**Danio rerio rpl21 (Large ribosomal subunit protein eL21)**

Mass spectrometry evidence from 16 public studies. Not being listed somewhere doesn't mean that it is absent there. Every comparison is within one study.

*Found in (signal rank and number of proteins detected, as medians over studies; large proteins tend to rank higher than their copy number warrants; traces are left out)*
- larval trunk  #180 of 5700 (1 study)
- PAC2 cells  #340 of 6400 (1 study)
- endothelial cells  #200 of 2000 (1 study)
- liver  #290 of 3000 (2 studies, 260 to 320)
- embryo  #340 of 1500 (3 studies, 140 to 1000)
- eye  #530 of 2700 (1 study)
- atrium  #790 of 5300 (1 study)
- ventricle  #790 of 5000 (1 study)
- larva  #580 of 1300 (1 study)
- telencephalon  #430 of 700 (1 study)
- testis  #640 of 1100 (1 study)
- heart  #740 of 1200 (1 study)
- sperm  #1700 of 4700 (1 study)

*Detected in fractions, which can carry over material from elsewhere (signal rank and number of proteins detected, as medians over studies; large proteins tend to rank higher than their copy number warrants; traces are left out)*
- lens, cortex  #160 of 1600 (1 study)
- lens, nucleus  #280 of 1500 (1 study)
- skeletal muscle, mitochondria  #310 of 1100 (1 study)